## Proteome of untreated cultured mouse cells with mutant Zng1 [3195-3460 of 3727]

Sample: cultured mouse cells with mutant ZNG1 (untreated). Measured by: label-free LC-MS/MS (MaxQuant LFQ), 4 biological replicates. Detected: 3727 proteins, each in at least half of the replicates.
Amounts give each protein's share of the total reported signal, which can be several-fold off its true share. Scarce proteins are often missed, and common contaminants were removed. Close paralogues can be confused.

| symbol | accession | abundance (ppm) |
| --- | --- | --- |
| Memo1 | Q91VH6 | 26 |
| Wdr75 | Q3U821 | 26 |
| Sumf2 | Q8BPG6 | 26 |
| Shoc2 | O88520 | 26 |
| Cog2 | Q921L5 | 26 |
| Rpp38 | Q80UU2 | 26 |
| Akt1 | P31750 | 26 |
| Srpk2 | O54781 | 26 |
| Rab22a | P35285 | 26 |
| Ndufb7 | Q9CR61 | 26 |
| Use1 | Q9CQ56 | 26 |
| Aldh6a1 | Q9EQ20 | 25 |
| Dyrk1a | Q61214 | 25 |
| Ckap4 | Q8BMK4 | 25 |
| Cwf19l1 | Q8CI33 | 25 |
| Rbms2 | Q8VC70 | 25 |
| Cep43 | Q66JX5 | 25 |
| Dnttip2 | Q8R2M2 | 25 |
| Snx18 | Q91ZR2 | 25 |
| Hax1 | O35387 | 25 |
| Fbxo22 | Q78JE5 | 25 |
| Celf2 | Q9Z0H4 | 25 |
| Tom1l2 | Q5SRX1 | 25 |
| Ndufv3 | Q3U422 | 25 |
| Cpeb4 | Q7TN98 | 25 |
| Mak16 | Q8BGS0 | 25 |
| Gopc | Q8BH60 | 25 |
| Mfsd10 | Q9D2V8 | 25 |
| Aqp1 | Q02013 | 25 |
| Wdr33 | Q8K4P0 | 25 |
| Rbx1 | P62878 | 25 |
| Ptk2 | P34152 | 25 |
| Add1 | Q9QYC0 | 25 |
| Sdhd | Q9CXV1 | 25 |
| Knstrn | Q9D9Z1 | 25 |
| Chchd6 | Q91VN4 | 25 |
| Ablim1 | Q8K4G5 | 25 |
| Rabif | Q91X96 | 25 |
| Sra1 | Q80VJ2 | 25 |
| Med23 | Q80YQ2 | 25 |
| Lgalsl | Q8VED9 | 25 |
| Chmp6 | P0C0A3 | 25 |
| Ylpm1 | Q9R0I7 | 25 |
| Srsf10 | Q9R0U0 | 25 |
| Ppan | Q91YU8 | 25 |
| Lama5 | Q61001 | 25 |
| Fanci | Q8K368 | 25 |
| Wdr55 | Q9CX97 | 24 |
| Pip4k2b | Q80XI4 | 24 |
| Thbd | P15306 | 24 |
| Adissp | Q9D1K7 | 24 |
| Cnpy4 | Q8BQ47 | 24 |
| Wtap | Q9ER69 | 24 |
| Wls | Q6DID7 | 24 |
| Yes1 | Q04736 | 24 |
| Znf428 | Q8C1M2 | 24 |
| Vps18 | Q8R307 | 24 |
| Arfip2 | Q8K221 | 24 |
| Slc31a1 | Q8K211 | 24 |
| Mkln1 | O89050 | 24 |
| Brd2 | Q7JJ13 | 24 |
| Asph | Q8BSY0 | 24 |
| Lrba | Q9ESE1 | 24 |
| Bad | Q61337 | 24 |
| Ncbp3 | Q8BZR9 | 24 |
| Lnpk | Q7TQ95 | 24 |
| Rcor1 | Q8CFE3 | 24 |
| Abhd11 | Q8K4F5 | 24 |
| Urb2 | E9Q7L1 | 24 |
| Lmnb2 | P21619 | 24 |
| Cstf2t | Q8C7E9 | 24 |
| Snx17 | Q8BVL3 | 24 |
| Nsun5 | Q8K4F6 | 24 |
| Mrpl24 | Q9CQ06 | 24 |
| Cmss1 | Q9CZT6 | 24 |
| Kat7 | Q5SVQ0 | 24 |
| Mrpl54 | Q9CPW3 | 24 |
| Phactr4 | Q501J7 | 24 |
| Kif22 | Q3V300 | 24 |
| Ddx31 | Q6NZQ2 | 23 |
| Bag1 | Q60739 | 23 |
| Rufy1 | Q8BIJ7 | 23 |
| Ppil2 | Q9D787 | 23 |
| Klhl22 | Q99JN2 | 23 |
| Prrc2b | Q7TPM1 | 23 |
| Map7 | O88735 | 23 |
| Smad1 | P70340 | 23 |
| Kyat3 | Q71RI9 | 23 |
| Sec24d | Q6NXL1 | 23 |
| Smc6 | Q924W5 | 23 |
| Smtnl2 | Q8CI12 | 23 |
| Chek2 | Q9Z265 | 23 |
| Spns1 | Q8R0G7 | 23 |
| Tssc4 | Q9JHE7 | 23 |
| Melk | Q61846 | 23 |
| Gpatch11 | Q3UFS4 | 23 |
| Txnrd3 | Q99MD6 | 23 |
| Rprd1a | Q8VDS4 | 23 |
| Gabpa | Q00422 | 23 |
| Ubac2 | Q8R1K1 | 23 |
| Ube2j1 | Q9JJZ4 | 23 |
| Aasdhppt | Q9CQF6 | 23 |
| Irgm1 | Q60766 | 23 |
| Gtf3c1 | Q8K284 | 23 |
| Ppm1f | Q8CGA0 | 23 |
| Dusp12 | Q9D0T2 | 23 |
| Prcc | Q9EQC8 | 23 |
| Chmp7 | Q8R1T1 | 23 |
| Ubl5 | Q9EPV8 | 23 |
| Slc44a4 | Q91VA1 | 23 |
| Tor1b | Q9ER41 | 23 |
| Wdr74 | Q8VCG3 | 23 |
| Gins4 | Q99LZ3 | 23 |
| Cnot10 | Q8BH15 | 23 |
| Arhgap10 | Q6Y5D8 | 23 |
| Vcpip1 | Q8CDG3 | 23 |
| Prodh | Q9WU79 | 23 |
| Nt5dc2 | A0A2I3BRL0 | 23 |
| Rnaseh2c | Q9CQ18 | 23 |
| Scly | Q9JLI6 | 22 |
| Bag5 | Q8CI32 | 22 |
| Fbxo30 | Q8BJL1 | 22 |
| Nkap | Q9D0F4 | 22 |
| Vamp7 | P70280 | 22 |
| Zgpat | Q8VDM1 | 22 |
| Atpaf2 | Q91YY4 | 22 |
| Snx7 | Q9CY18 | 22 |
| Nck1 | Q99M51 | 22 |
| Mtr | A6H5Y3 | 22 |
| Dcun1d5 | Q9CXV9 | 22 |
| Ctnnal1 | O88327 | 22 |
| Pik3c3 | Q6PF93 | 22 |
| Znf598 | Q80YR4 | 22 |
| Pum2 | Q80U58 | 22 |
| Trmt10c | Q3UFY8 | 22 |
| Thada | A8C756 | 22 |
| Sh3kbp1 | Q8R550 | 22 |
| Pfkfb3 | A7UAK5 | 22 |
| Psmg4 | P0C7N9 | 22 |
| Znf330 | Q922H9 | 22 |
| Rtf1 | A2AQ19 | 22 |
| Dmap1 | Q9JI44 | 22 |
| Rtf2 | Q99K95 | 22 |
| Nbn | Q9R207 | 22 |
| Rptor | Q8K4Q0 | 22 |
| Phf6 | Q9D4J7 | 22 |
| Clcn5 | Q9WVD4 | 22 |
| Plod1 | Q9R0E2 | 21 |
| Vps53 | Q8CCB4 | 21 |
| Rbpj | P31266 | 21 |
| Acbd5 | Q5XG73 | 21 |
| Pdlim4 | P70271 | 21 |
| Spg21 | Q9CQC8 | 21 |
| Bod1l | E9Q6J5 | 21 |
| Ints2 | Q80UK8 | 21 |
| Hexb | P20060 | 21 |
| Soat1 | Q61263 | 21 |
| Vps33a | Q9D2N9 | 21 |
| Rell1 | Q8K2J7 | 21 |
| Ece1 | Q4PZA2 | 21 |
| Wdr70 | Q3TWF6 | 21 |
| Polr1e | Q8K202 | 21 |
| Mad1l1 | Q9WTX8 | 21 |
| Ank3 | G5E8K5 | 21 |
| Micall2 | Q3TN34 | 21 |
| Sh3pxd2b | A2AAY5 | 21 |
| Utp15 | Q8C7V3 | 21 |
| Coq9 | Q8K1Z0 | 21 |
| Lsr | Q99KG5 | 21 |
| Med24 | Q99K74 | 21 |
| Noa1 | Q9JJG9 | 21 |
| Zc2hc1a | Q8BJH1 | 21 |
| Slu7 | Q8BHJ9 | 21 |
| Homer3 | Q99JP6 | 21 |
| Chek1 | O35280 | 21 |
| Fnbp4 | Q6ZQ03 | 21 |
| Pank3 | Q8R2W9 | 20 |
| Anapc2 | Q8BZQ7 | 20 |
| Kras | P32883 | 20 |
| Camsap3 | Q80VC9 | 20 |
| Eea1 | Q8BL66 | 20 |
| Tbc1d9b | Q5SVR0 | 20 |
| Zmat2 | Q9CPW7 | 20 |
| Nadk2 | Q8C5H8 | 20 |
| Dcaf1 | Q80TR8 | 20 |
| Nsrp1 | Q5NCR9 | 20 |
| Nipsnap3b | Q9CQE1 | 20 |
| Fryl | F8VQ05 | 20 |
| Exog | Q8C163 | 20 |
| Bak1 | O08734 | 20 |
| Mtg1 | Q8R2R6 | 20 |
| Polb | Q8K409 | 20 |
| Tead1 | P30051 | 20 |
| Wiz | O88286 | 20 |
| Gtf3c2 | Q8BL74 | 20 |
| Asb6 | Q91ZU1 | 20 |
| Med16 | Q6PGF3 | 20 |
| Gins1 | Q9CZ15 | 20 |
| Cnksr1 | A2A9K7 | 20 |
| Prp4k | Q61136 | 20 |
| Mtmr2 | Q9Z2D1 | 20 |
| Gnaq | P21279 | 20 |
| Fn3krp | Q8K274 | 20 |
| Zfp36l2 | P23949 | 20 |
| Maea | Q4VC33 | 20 |
| Gxylt1 | Q3UHH8 | 20 |
| Pip5k1a | P70182 | 20 |
| Nt5c3a | Q9D020 | 20 |
| Phf23 | Q8BSN5 | 19 |
| Rassf6 | Q80UQ2 | 19 |
| Depdc7 | Q91WS7 | 19 |
| Akap10 | O88845 | 19 |
| Rbm7 | Q9CQT2 | 19 |
| Slc7a6os | Q7TPE5 | 19 |
| Zc3h7b | F8VPP8 | 19 |
| Mprip | Q5SWZ5 | 19 |
| Eef1akmt4 | P0DPE0 | 19 |
| Psen1 | P49769 | 19 |
| Utp11 | Q9CZJ1 | 19 |
| Gtse1 | Q8R080 | 19 |
| Tubgcp3 | P58854 | 19 |
| Anks1a | P59672 | 19 |
| Mapk8 | Q91Y86 | 19 |
| Ugt8 | Q64676 | 19 |
| Cwc25 | Q9DBF7 | 19 |
| Ndufaf2 | Q59J78 | 19 |
| Etfdh | Q921G7 | 19 |
| Dennd4c | A6H8H2 | 19 |
| Pcm1 | Q9R0L6 | 19 |
| Rpap1 | Q80TE0 | 19 |
| Arid1a | A2BH40 | 19 |
| Nme7 | Q9QXL8 | 19 |
| Nipbl | Q6KCD5 | 19 |
| Imp4 | Q8VHZ7 | 19 |
| Slc33a1 | Q99J27 | 19 |
| Rigi | Q6Q899 | 19 |
| Cog3 | Q8CI04 | 19 |
| Itpr3 | P70227 | 19 |
| Nhsl3 | A2A7S8 | 19 |
| Nol11 | Q8BJW5 | 19 |
| Arhgef5 | E9Q7D5 | 19 |
| Pigu | Q8K358 | 19 |
| Derl1 | Q99J56 | 19 |
| Tbc1d17 | Q8BYH7 | 18 |
| Ehmt1 | Q5DW34 | 18 |
| Ark2n | Q8BH50 | 18 |
| Trpv4 | Q9EPK8 | 18 |
| Arhgef28 | P97433 | 18 |
| Fam83g | Q5SWY7 | 18 |
| Lcmt1 | A2RTH5 | 18 |
| Mtcl1 | Q3UHU5 | 18 |
| Fech | P22315 | 18 |
| Pinx1 | Q9CZX5 | 18 |
| F3 | P20352 | 18 |
| Camk1 | Q91YS8 | 18 |
| Tpbg | Q9Z0L0 | 18 |
| Poglut2 | Q9JHP7 | 18 |
| Arhgef18 | Q6P9R4 | 18 |
| Gpat3 | Q8C0N2 | 18 |
| Smpdl3b | P58242 | 18 |
| Mtfr1l | Q9CWE0 | 18 |
| Asrgl1 | Q8C0M9 | 18 |
| Tor2a | Q8R1J9 | 18 |
| Haus1 | Q8BHX1 | 18 |
| Tspan9 | Q8BJU2 | 18 |
| Surf6 | P70279 | 18 |